Title: Neutral lipids (triglycerides, diglycerides, cholesteryl esters) in human liver with normal histology

Liver tissue was taken from surgical patients whose biopsies showed normal histology, as the reference group for a study of non-alcoholic fatty liver disease. Triglycerides, diglycerides and cholesteryl esters were measured by targeted mass spectrometry. Triglycerides are the main storage lipid of hepatocytes, and cholesteryl esters are the storage form of cholesterol.

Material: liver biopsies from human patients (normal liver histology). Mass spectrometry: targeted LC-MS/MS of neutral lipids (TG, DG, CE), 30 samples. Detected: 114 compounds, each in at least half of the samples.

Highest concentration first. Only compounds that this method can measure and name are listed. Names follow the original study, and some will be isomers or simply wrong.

1. TG 52:3
2. TG 52:2 | detected in 28 of 30
3. TG 50:1 | detected in 26 of 30
4. TG 52:4
5. DG 34:1
6. TG 54:3
7. TG 54:4
8. TG 52:1 | detected in 26 of 30
9. DG 34:2 | detected in 29 of 30
10. DG 36:2 | detected in 29 of 30
11. TG 50:2 | detected in 26 of 30
12. CE 18:2
13. TG 50:3
14. DG 36:3 | detected in 29 of 30
15. TG 54:5
16. DG 36:1 | detected in 29 of 30
17. TG 48:1 | detected in 26 of 30
18. DG 32:0 | detected in 29 of 30
19. DG 32:1 | detected in 29 of 30
20. DG 34:0 | detected in 29 of 30
21. TG 54:2 | detected in 26 of 30
22. CE 20:4
23. DG 36:4 | detected in 29 of 30
24. TG 52:5
25. DG 34:3 | detected in 25 of 30
26. TG 48:2 | detected in 26 of 30
27. TG 54:6
28. TG 50:0 | detected in 26 of 30
29. TG 50:4
30. DG 32:2 | detected in 24 of 30
31. TG 55:3
32. TG 54:1 | detected in 26 of 30
33. TG 48:0 | detected in 26 of 30
34. TG 52:0 | detected in 26 of 30
35. TG 53:3 | detected in 29 of 30
36. CE 22:6 | detected in 29 of 30
37. TG 46:1 | detected in 26 of 30
38. TG 51:1 | detected in 26 of 30
39. TG 51:2 | detected in 26 of 30
40. DG 30:0 | detected in 23 of 30
41. TG 48:3 | detected in 29 of 30
42. TG 56:6
43. CE 18:1
44. TG 56:5
45. CE 20:3 | detected in 29 of 30
46. TG 51:3 | detected in 29 of 30
47. TG 53:2 | detected in 26 of 30
48. CE 18:3 | detected in 29 of 30
49. DG 30:1 | detected in 24 of 30
50. DG 36:0 | detected in 24 of 30
51. TG 55:4
52. TG 56:4 | detected in 29 of 30
53. TG 49:1 | detected in 26 of 30
54. TG 55:2 | detected in 26 of 30
55. TG 53:4 | detected in 29 of 30
56. TG 53:1 | detected in 26 of 30
57. CE 22:5 | detected in 25 of 30
58. TG 56:3 | detected in 29 of 30
59. TG 46:0 | detected in 21 of 30
60. TG 57:4 | detected in 29 of 30
61. DG 36:5 | detected in 20 of 30
62. TG 57:3 | detected in 29 of 30
63. DG 38:4 | detected in 24 of 30
64. TG 46:2 | detected in 22 of 30
65. DG 35:1 | detected in 24 of 30
66. TG 55:0 | detected in 25 of 30
67. TG 49:2 | detected in 22 of 30
68. CE 22:4 | detected in 25 of 30
69. DG 33:1 | detected in 24 of 30
70. DG 38:3 | detected in 24 of 30
71. TG 57:5 | detected in 28 of 30
72. TG 51:4 | detected in 25 of 30
73. TG 55:5 | detected in 27 of 30
74. DG 38:5 | detected in 24 of 30
75. DG 34:4 | detected in 24 of 30
76. DG 35:2 | detected in 24 of 30
77. DG 32:3 | detected in 24 of 30
78. TG 55:1 | detected in 24 of 30
79. TG 50:5 | detected in 24 of 30
80. TG 58:6 | detected in 28 of 30
81. DG 38:2 | detected in 24 of 30
82. DG 38:6 | detected in 24 of 30
83. TG 58:5 | detected in 25 of 30
84. TG 48:4 | detected in 22 of 30
85. TG 58:4 | detected in 25 of 30
86. TG 51:5 | detected in 23 of 30
87. DG 33:0 | detected in 20 of 30
88. TG 53:5 | detected in 21 of 30
89. TG 44:1 | detected in 16 of 30
90. TG 56:2 | detected in 19 of 30
91. TG 54:0 | detected in 20 of 30
92. DG 40:7 | detected in 22 of 30
93. DG 38:1 | detected in 18 of 30
94. TG 47:1 | detected in 17 of 30
95. TG 58:3 | detected in 19 of 30
96. TG 57:6 | detected in 20 of 30
97. TG 49:0 | detected in 19 of 30
98. TG 46:3 | detected in 18 of 30
99. CE 20:2 | detected in 20 of 30
100. TG 57:2 | detected in 19 of 30
101. TG 49:3 | detected in 17 of 30
102. DG 35:3 | detected in 23 of 30
103. TG 44:0 | detected in 15 of 30
104. DG 40:6 | detected in 22 of 30
105. TG 51:0 | detected in 16 of 30
106. DG 35:0 | detected in 17 of 30
107. DG 37:2 | detected in 17 of 30
108. DG 40:5 | detected in 21 of 30
109. DG 37:1 | detected in 15 of 30
110. DG 32:4 | detected in 17 of 30
111. DG 37:3 | detected in 17 of 30
112. DG 40:4 | detected in 16 of 30
113. DG 40:3 | detected in 15 of 30
114. DG 35:4 | detected in 15 of 30

Triglycerides built mainly from 16- and 18-carbon chains, such as TG 52:3 and TG 52:2, lead the list. Diglycerides such as DG 34:1 and DG 34:2 also rank high, and cholesteryl linoleate (CE 18:2) is the leading cholesteryl ester. These patients were undergoing surgery and are not healthy volunteers.